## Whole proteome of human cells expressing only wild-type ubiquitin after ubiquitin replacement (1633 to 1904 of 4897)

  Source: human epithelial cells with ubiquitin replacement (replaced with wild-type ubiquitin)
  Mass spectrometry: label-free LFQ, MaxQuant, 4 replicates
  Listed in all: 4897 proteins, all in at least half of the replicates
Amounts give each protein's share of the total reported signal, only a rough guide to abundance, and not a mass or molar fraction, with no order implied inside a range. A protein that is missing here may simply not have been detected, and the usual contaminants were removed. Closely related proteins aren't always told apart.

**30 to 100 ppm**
gene_name	protein
AAAS	Aladin
ABHD11	sn-1-specific diacylglycerol lipase ABHD11
ACAA1	3-ketoacyl-CoA thiolase, peroxisomal
ACO1	Cytoplasmic aconitate hydratase
ACOT9	Acyl-coenzyme A thioesterase 9, mitochondrial
ACSL1	Long-chain-fatty-acid--CoA ligase 1
ADH5	Alcohol dehydrogenase class-3
AKAP12	A-kinase anchor protein 12
ANXA3	Annexin A3
ARF6	ADP-ribosylation factor 6
ARMCX3	Armadillo repeat-containing X-linked protein 3
ATAD1	Outer mitochondrial transmembrane helix translocase
ATOX1	Copper transport protein ATOX1
ATP5ME	ATP synthase F(0) complex subunit e, mitochondrial
ATP5MK	ATP synthase F(0) complex subunit k, mitochondrial
AURKB	Aurora kinase B
BLMH	Bleomycin hydrolase
BLVRB	Flavin reductase (NADPH)
BRD4	Bromodomain-containing protein 4
BUD31	Protein BUD31 homolog
CAMK2G	Calcium/calmodulin-dependent protein kinase type II subunit gamma
CARHSP1	Calcium-regulated heat-stable protein 1
CCDC6	Coiled-coil domain-containing protein 6
CDK9	Cyclin-dependent kinase 9
CHCHD6	MICOS complex subunit MIC25
CLPB	Mitochondrial disaggregase
CLPTM1	Putative lipid scramblase CLPTM1
CLPTM1L	Lipid scramblase CLPTM1L
CLTB	Clathrin light chain B
CMPK1	UMP-CMP kinase
COMT	Catechol O-methyltransferase
COPS5	COP9 signalosome complex subunit 5
COPS8	COP9 signalosome complex subunit 8
COX17	Cytochrome c oxidase copper chaperone
COX7C	Cytochrome c oxidase subunit 7C, mitochondrial
CPSF2	Cleavage and polyadenylation specificity factor subunit 2
CPSF3	Cleavage and polyadenylation specificity factor subunit 3
CRNKL1	Crooked neck-like protein 1
CRTAP	Cartilage-associated protein
CTCF	Transcriptional repressor CTCF
CTSA	Lysosomal protective protein
CTSZ	Cathepsin Z
CTTNBP2NL	CTTNBP2 N-terminal-like protein
CUL4A	Cullin-4A
CWC22	Pre-mRNA-splicing factor CWC22 homolog
DAD1	Dolichyl-diphosphooligosaccharide--protein glycosyltransferase subunit DAD1
DARS2	Aspartate--tRNA ligase, mitochondrial
DCBLD2	Discoidin, CUB and LCCL domain-containing protein 2
DDT/DDTL	D-dopachrome decarboxylase
DDX52	Probable ATP-dependent RNA helicase DDX52
DHX36	ATP-dependent DNA/RNA helicase DHX36
DHX37	Probable ATP-dependent RNA helicase DHX37
DLG1	Disks large homolog 1
DPF2	Zinc finger protein ubi-d4
DPP3	Dipeptidyl peptidase 3
DTYMK	Thymidylate kinase
DUS2	tRNA-dihydrouridine(20) synthase [NAD(P)+]-like
EDC4	Enhancer of mRNA-decapping protein 4
EEF1E1	Eukaryotic translation elongation factor 1 epsilon-1
ELOVL5	Very long chain fatty acid elongase 5
EXOSC6	Exosome complex component MTR3
EXOSC9	Exosome complex component RRP45
FAF1	FAS-associated factor 1
FAHD1	Oxaloacetate tautomerase FAHD1, mitochondrial
FAHD2A/FAHD2B	Oxaloacetate tautomerase FAHD2A, mitochondrial
FAM120A	Constitutive coactivator of PPAR-gamma-like protein 1
FANCD2	Fanconi anemia group D2 protein
FDPS	Farnesyl pyrophosphate synthase
FIP1L1	Pre-mRNA 3'-end-processing factor FIP1
FKBP1A	Peptidyl-prolyl cis-trans isomerase FKBP1A
GAA	Lysosomal alpha-glucosidase
GATAD2B	Transcriptional repressor p66-beta
GATD3	Glutamine amidotransferase-like class 1 domain-containing protein 3, mitochondrial
GBA1	Lysosomal acid glucosylceramidase
GIGYF2	GRB10-interacting GYF protein 2
GNA11	Guanine nucleotide-binding protein subunit alpha-11
GNB1	Guanine nucleotide-binding protein G(I)/G(S)/G(T) subunit beta-1
GNS	N-acetylglucosamine-6-sulfatase
GPKOW	G-patch domain and KOW motifs-containing protein
GPX8	Probable glutathione peroxidase 8
GSR	Glutathione reductase, mitochondrial
GSS	Glutathione synthetase
GTF3C1	General transcription factor 3C polypeptide 1
GTF3C4	General transcription factor 3C polypeptide 4
GTF3C5	General transcription factor 3C polypeptide 5
HARS2	Histidine--tRNA ligase, mitochondrial
HLTF	Helicase-like transcription factor
HPRT1	Hypoxanthine-guanine phosphoribosyltransferase
HSD17B12	Very-long-chain 3-oxoacyl-CoA reductase
IMP4	U3 small nucleolar ribonucleoprotein protein IMP4
IRF2BPL	Probable E3 ubiquitin-protein ligase IRF2BPL
IWS1	Protein IWS1 homolog
KGD4	Alpha-ketoglutarate dehydrogenase component 4
KRR1	KRR1 small subunit processome component homolog
LAMB3	Laminin subunit beta-3
LAMTOR1	Ragulator complex protein LAMTOR1
LIG1	DNA ligase 1
LLGL1	Lethal(2) giant larvae protein homolog 1
LSM12	Protein LSM12
LSM4	U6 snRNA-associated Sm-like protein LSm4
LSM8	U6 snRNA-associated Sm-like protein LSm8
LSR	Lipolysis-stimulated lipoprotein receptor
LSS	Lanosterol synthase
MAD1L1	Mitotic spindle assembly checkpoint protein MAD1
MAIP1	m-AAA protease-interacting protein 1, mitochondrial
MBOAT7	Membrane-bound acylglycerophosphatidylinositol O-acyltransferase MBOAT7
MCCC2	Methylcrotonoyl-CoA carboxylase beta chain, mitochondrial
MEAK7	MTOR-associated protein MEAK7
MMUT	Methylmalonyl-CoA mutase, mitochondrial
MRPL1	Large ribosomal subunit protein uL1m
MRPL17	Large ribosomal subunit protein bL17m
MRPL24	Large ribosomal subunit protein uL24m
MRPL28	Large ribosomal subunit protein bL28m
MRPL50	Large ribosomal subunit protein mL50
MRPL53	Large ribosomal subunit protein mL53
MRPL58	Large ribosomal subunit protein mL62
MRPS18B	Small ribosomal subunit protein mS40
MRPS26	Small ribosomal subunit protein mS26
MRPS31	Small ribosomal subunit protein mS31
MT-ATP8	ATP synthase F(0) complex subunit 8
MTX1	Metaxin-1
MTX2	Metaxin-2
MYCBP	c-Myc-binding protein
MYG1	MYG1 exonuclease
MYO6	Unconventional myosin-VI
NAE1	NEDD8-activating enzyme E1 regulatory subunit
NAGK	N-acetyl-D-glucosamine kinase
NANS	N-acetylneuraminate-9-phosphate synthase
NAPA	Alpha-soluble NSF attachment protein
NCOA5	Nuclear receptor coactivator 5
NCOR2	Nuclear receptor corepressor 2
NCSTN	Nicastrin
NDUFAF2	NADH dehydrogenase [ubiquinone] 1 alpha subcomplex assembly factor 2
NDUFS8	NADH dehydrogenase [ubiquinone] iron-sulfur protein 8, mitochondrial
NDUFV2	NADH dehydrogenase [ubiquinone] flavoprotein 2, mitochondrial
NDUFV3	NADH dehydrogenase [ubiquinone] flavoprotein 3, mitochondrial
NECTIN2	Nectin-2
NELFA	Negative elongation factor A
NELFCD	Negative elongation factor C/D
NFU1	NFU1 iron-sulfur cluster scaffold homolog, mitochondrial
NIPSNAP2	Protein NipSnap homolog 2
NOP14	Nucleolar protein 14
NPC1	NPC intracellular cholesterol transporter 1
NQO1	NAD(P)H dehydrogenase [quinone] 1
NUCB1	Nucleobindin-1
OGT	UDP-N-acetylglucosamine--peptide N-acetylglucosaminyltransferase 110 kDa subunit
OSBP	Oxysterol-binding protein 1
OSBPL9	Oxysterol-binding protein-related protein 9
P3H1	Prolyl 3-hydroxylase 1
P4HA1	Prolyl 4-hydroxylase subunit alpha-1
PACSIN2	Protein kinase C and casein kinase substrate in neurons protein 2
PACSIN3	Protein kinase C and casein kinase substrate in neurons protein 3
PAFAH1B3	Platelet-activating factor acetylhydrolase IB subunit alpha1
PAPSS1	Bifunctional 3'-phosphoadenosine 5'-phosphosulfate synthase 1
PBK	Lymphokine-activated killer T-cell-originated protein kinase
PDHX	Pyruvate dehydrogenase protein X component, mitochondrial
PDP1	[Pyruvate dehydrogenase [acetyl-transferring]]-phosphatase 1, mitochondrial
PFDN2	Prefoldin subunit 2
PFDN5	Prefoldin subunit 5
PIP5K1A	Phosphatidylinositol 4-phosphate 5-kinase type-1 alpha
PLCB3	1-phosphatidylinositol 4,5-bisphosphate phosphodiesterase beta-3
PLCD3	1-phosphatidylinositol 4,5-bisphosphate phosphodiesterase delta-3
PLIN2	Perilipin-2
PLOD2	Procollagen-lysine,2-oxoglutarate 5-dioxygenase 2
POLR1E	DNA-directed RNA polymerase I subunit RPA49
POLR2C	DNA-directed RNA polymerase II subunit RPB3
PPFIBP1	Liprin-beta-1
PPHLN1	Periphilin-1
PPIG	Peptidyl-prolyl cis-trans isomerase G
PPP1CB	Serine/threonine-protein phosphatase PP1-beta catalytic subunit
PPP1CC	Serine/threonine-protein phosphatase PP1-gamma catalytic subunit
PPP2R5E	Serine/threonine-protein phosphatase 2A 56 kDa regulatory subunit epsilon isoform
PRCP	Lysosomal Pro-X carboxypeptidase
PRORP	Mitochondrial ribonuclease P catalytic subunit
PRPSAP1	Phosphoribosyl pyrophosphate synthase-associated protein 1
PTMS	Parathymosin
PTPN23	Tyrosine-protein phosphatase non-receptor type 23
PTPRF	Receptor-type tyrosine-protein phosphatase F
PUM1	Pumilio homolog 1
PUS1	Pseudouridylate synthase 1 homolog
PYGB	Glycogen phosphorylase, brain form
QSOX2	Sulfhydryl oxidase 2
RAB13	Ras-related protein Rab-13
RAB18	Ras-related protein Rab-18
RAB21	Ras-related protein Rab-21
RAMAC	RNA guanine-N7 methyltransferase activating subunit
RBFOX2	RNA binding protein fox-1 homolog 2
RBM15	RNA-binding protein 15
RCL1	RNA 3'-terminal phosphate cyclase-like protein
RELA	Transcription factor p65
REXO2	Oligoribonuclease, mitochondrial
RIOX1	Ribosomal oxygenase 1
RIOX2	Ribosomal oxygenase 2
RPL22L1	Ribosomal protein eL22-like
RPL7L1	Ribosomal protein uL30-like
RPP30	Ribonuclease P protein subunit p30
RRM2	Ribonucleoside-diphosphate reductase subunit M2
RRP15	RRP15-like protein
RRP7A	Ribosomal RNA-processing protein 7 homolog A
SAE1	SUMO-activating enzyme subunit 1
SAMM50	Sorting and assembly machinery component 50 homolog
SARS1	Serine--tRNA ligase, cytoplasmic
SCARB2	Lysosome membrane protein 2
SCRN1	Secernin-1
SEC13	Protein SEC13 homolog
SEC23B	Protein transport protein Sec23B
SEPTIN10	Septin-10
SEPTIN8	Septin-8
SHCBP1	SHC SH2 domain-binding protein 1
SKIC8	Superkiller complex protein 8
SLC29A1	Equilibrative nucleoside transporter 1
SMARCB1	SWI/SNF-related matrix-associated actin-dependent regulator of chromatin subfamily B member 1
SMNDC1	Survival of motor neuron-related-splicing factor 30
SMPD4	Sphingomyelin phosphodiesterase 4
SNRPC	U1 small nuclear ribonucleoprotein C
SNRPF	Small nuclear ribonucleoprotein F
SNX1	Sorting nexin-1
SPAG9	C-Jun-amino-terminal kinase-interacting protein 4
SPCS1	Signal peptidase complex subunit 1
SPG7	Mitochondrial inner membrane m-AAA protease component paraplegin
SPRYD4	SPRY domain-containing protein 4
SPTLC1	Serine palmitoyltransferase 1
SRFBP1	Serum response factor-binding protein 1
SRP19	Signal recognition particle 19 kDa protein
STAG1	Cohesin subunit SA-1
STXBP2	Syntaxin-binding protein 2
SUPV3L1	ATP-dependent RNA helicase SUPV3L1, mitochondrial
TACO1	Translational activator of cytochrome c oxidase 1
TARS2	Threonine--tRNA ligase, mitochondrial
TATDN1	Deoxyribonuclease TATDN1
TBCA	Tubulin-specific chaperone A
TBCB	Tubulin-folding cofactor B
TBL1XR1	F-box-like/WD repeat-containing protein TBL1XR1
TBL2	Transducin beta-like protein 2
TCAF1	TRPM8 channel-associated factor 1
TCEA1	Transcription elongation factor A protein 1
TERF2	Telomeric repeat-binding factor 2
TFB2M	Dimethyladenosine transferase 2, mitochondrial
TFIP11	Tuftelin-interacting protein 11
TIMM10	Mitochondrial import inner membrane translocase subunit Tim10
TIMM21	Mitochondrial import inner membrane translocase subunit Tim21
TK1	Thymidine kinase, cytosolic
TMCO1	Calcium load-activated calcium channel
TOP2B	DNA topoisomerase 2-beta
TPP1	Tripeptidyl-peptidase 1
TRA2A	Transformer-2 protein homolog alpha
TRIM33	E3 ubiquitin-protein ligase TRIM33
TRMT5	tRNA (guanine(37)-N(1))-methyltransferase
TSNAX	Translin-associated protein X
TTLL12	Tubulin--tyrosine ligase-like protein 12
TWF1	Twinfilin-1
TXN2	Thioredoxin, mitochondrial
UBE2C	Ubiquitin-conjugating enzyme E2 C
UBLCP1	Ubiquitin-like domain-containing CTD phosphatase 1
UBQLN4	Ubiquilin-4
UBR4	E3 ubiquitin-protein ligase UBR4
UFL1	E3 UFM1-protein ligase 1
UQCR10	Cytochrome b-c1 complex subunit 9
URB2	Unhealthy ribosome biogenesis protein 2 homolog
USP3	Ubiquitin carboxyl-terminal hydrolase 3
USP36	Ubiquitin carboxyl-terminal hydrolase 36
UTP11	Probable U3 small nucleolar RNA-associated protein 11
VBP1	Prefoldin subunit 3
VPS45	Vacuolar protein sorting-associated protein 45
WDR33	pre-mRNA 3' end processing protein WDR33
WDR77	Methylosome protein WDR77
XAB2	Pre-mRNA-splicing factor SYF1
YAP1	Transcriptional coactivator YAP1
YME1L1	ATP-dependent zinc metalloprotease YME1L1
YY1	Transcriptional repressor protein YY1
ZC3H8	Zinc finger CCCH domain-containing protein 8
ZNF512	Zinc finger protein 512